## TRAF2 – TNF receptor-associated factor in Sus scrofa [A0A4X1SD40]

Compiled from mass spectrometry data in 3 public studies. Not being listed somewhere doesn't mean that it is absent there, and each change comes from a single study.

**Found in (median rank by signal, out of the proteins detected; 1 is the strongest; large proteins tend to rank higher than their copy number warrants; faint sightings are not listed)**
- pancreatic ductal organoids | #3400 of 8300 (1 study)
- pancreas | #3500 of 6900 (1 study)
- pituitary gland | #4000 of 6400 (1 study)